## Proteome of mouse TRF2ts embryonic fibroblasts with capped telomeres at 32 °C [1-205 of 5539]

These mouse embryonic fibroblasts lack both endogenous TRF2 and p53 and instead carry a temperature-sensitive TRF2. At the permissive temperature of 32 °C, TRF2 protects chromosome ends. These cells carry a control scrambled shRNA, and whole-cell lysates were analysed by data-independent label-free mass spectrometry.

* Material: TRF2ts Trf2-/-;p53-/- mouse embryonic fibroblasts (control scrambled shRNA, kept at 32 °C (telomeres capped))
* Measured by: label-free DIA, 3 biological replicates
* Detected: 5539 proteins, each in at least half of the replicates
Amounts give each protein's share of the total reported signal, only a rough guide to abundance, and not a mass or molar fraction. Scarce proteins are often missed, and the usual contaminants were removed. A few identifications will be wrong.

rank	gene_name	abundance (%)
1	H2bc18	4.3
2	H4c1	3.1
3	H3-5/H3c1/H3c2/…	3
4	H2ax	2.5
5	Vim	2.1
6	Gapdh	1.7
7	Eef1a1	1.4
8	Actb/Actg1	1.2
9	Hsp90ab1	0.85
10	Eif5a	0.69
11	Ppia	0.65
12	Mif	0.64
13	Eef2	0.56
14	Sfn/Ywhag/Ywhae/…	0.55
15	Rpl6	0.52
16	Pkm	0.51
17	Actbl2	0.51
18	Eno1	0.5
19	Hspa8	0.47
20	Rpl30	0.43
21	Rps8	0.42
22	Ncl	0.42
23	Lgals1	0.38
24	Npm1	0.38
25	Hint1	0.37
26	Hnrnpa1	0.36
27	Rbm3	0.36
28	Nme2	0.35
29	Rps23	0.34
30	Hnrnpa2b1	0.34
31	Slc25a4/Slc25a5	0.34
32	H1-4	0.34
33	Rps25	0.34
34	S100a4	0.34
35	Rpl22	0.33
36	Cfl1	0.33
37	Rps4x	0.33
38	Rpl31	0.32
39	Rps26	0.31
40	Hnrnpu	0.31
41	Pfn1	0.31
42	Pgk1	0.31
43	Hmga2	0.3
44	Rps18	0.3
45	S100a6	0.29
46	Hspa5	0.29
47	Prdx1	0.29
48	Tpm1	0.29
49	Rpl7a	0.28
50	Rps6	0.28
51	Rpsa	0.27
52	Rplp2	0.27
53	H1-5	0.26
54	Rpl12	0.26
55	Rps28	0.25
56	Hspa9	0.25
57	Rps21	0.25
58	Tubb4b/Tubb5/Tubb2a/…	0.25
59	Rpl4	0.25
60	Rps27a/Uba52	0.25
61	Thbs1	0.25
62	Cct8	0.25
63	Phgdh	0.24
64	Hspd1	0.24
65	Pcbp3/Pcbp1/Pcbp2	0.24
66	Rpl14	0.24
67	Rps19	0.24
68	Rpl8	0.24
69	Ran	0.23
70	Rpl13	0.23
71	Hspe1	0.23
72	Atp5f1b	0.23
73	Rpl34	0.22
74	Hnrnpa3	0.22
75	Tuba1a	0.22
76	Rps27/Rps27l	0.22
77	Rps3a	0.22
78	Rpl23a	0.22
79	Rpl13a	0.22
80	Rps7	0.22
81	Hnrnpab	0.21
82	Mdh2	0.21
83	Myl6	0.21
84	Rpl3	0.21
85	Rpl10	0.21
86	Rps11	0.21
87	Pdia3	0.21
88	Anxa1	0.21
89	Rps2	0.21
90	Pa2g4	0.2
91	Atp5f1a	0.2
92	Rps3	0.2
93	Ywhaz	0.2
94	Rpl18	0.2
95	Rpl15	0.2
96	Rps13	0.2
97	Ptges3	0.2
98	Rpl35	0.2
99	Naca	0.19
100	Rpl27a	0.19
101	Hnrnpk	0.19
102	Rpl23	0.19
103	Rpl11	0.19
104	Rpl10a	0.18
105	Rpl26	0.18
106	Hmgb1	0.18
107	Srsf3	0.18
108	Tpm3	0.18
109	Tpm4	0.17
110	Rpl36a	0.17
111	Cct4	0.17
112	Set	0.17
113	Srsf2	0.17
114	Hnrnpd	0.17
115	Sod1	0.17
116	Rhoc/Rhoa	0.17
117	Tubb5	0.17
118	Rpl27	0.17
119	Rpl29	0.16
120	Serbp1	0.16
121	P4hb	0.16
122	Flna	0.16
123	Rpl35a	0.16
124	Eef1g	0.16
125	Aldoa	0.16
126	G3bp1	0.16
127	Rpl37	0.16
128	Tagln2	0.16
129	Hnrnpm	0.16
130	Ddx5	0.16
131	H2az1/H2az2	0.15
132	Rps12	0.15
133	Ldha	0.15
134	Rps14	0.15
135	S100a11	0.15
136	Ptma	0.15
137	Rpl19	0.15
138	Anxa5	0.15
139	Pabpc1	0.15
140	Pebp1	0.15
141	Calm1/Calm2/Calm3	0.15
142	Rps17	0.15
143	Rpl7	0.15
144	Lmna	0.14
145	Rpl17	0.14
146	Eif4h	0.14
147	Rps20	0.14
148	Sqstm1	0.14
149	Tkt	0.14
150	Tpi1	0.14
151	Hsp90aa1	0.14
152	Slc25a3	0.14
153	Eef1d	0.14
154	Anxa2	0.14
155	Vcp	0.14
156	Shmt2	0.13
157	Rps9	0.13
158	Fkbp1a	0.13
159	Rps15a	0.13
160	Vat1	0.13
161	Pgam1	0.13
162	Dnttip2	0.13
163	Rpl5	0.13
164	Acta2	0.13
165	Arhgdia	0.12
166	Fau	0.12
167	Prdx2	0.12
168	Rtn4	0.12
169	Rpl39	0.12
170	Cct2	0.12
171	Kpnb1	0.12
172	Pir	0.12
173	Rps5	0.12
174	Hsp90b1	0.11
175	Myh9	0.11
176	Rpl28	0.11
177	Cct3	0.11
178	Rplp0	0.11
179	Rps16	0.11
180	Cdv3	0.11
181	Rpl36	0.11
182	Ddx21	0.1
183	Psat1	0.1
184	Msn	0.1
185	Rps15	0.1
186	Sfpq	0.1
187	Lgals3	0.1
188	Tpt1	0.1
189	Rac1	0.1
190	Clpx	0.1
191	Pcbp1	0.099
192	Pcna	0.099
193	Cct5	0.098
194	Eef1b	0.097
195	Sptan1	0.097
196	Fabp5	0.096
197	Snrpb	0.096
198	Rpl21	0.096
199	Rpl18a	0.093
200	Snrpg	0.093
201	Hmga1	0.093
202	Lrrc59	0.092
203	Gpkow	0.091
204	Srsf1	0.091
205	Myl12b/Myl9	0.09

Histones, vimentin, glycolytic enzymes, translation factors and ribosomal proteins lead the list, typical of proliferating fibroblasts. The cold-inducible RNA-binding protein RBM3 ranks high, consistent with culture at 32 °C. The embryonic chromatin protein HMGA2 is also prominent.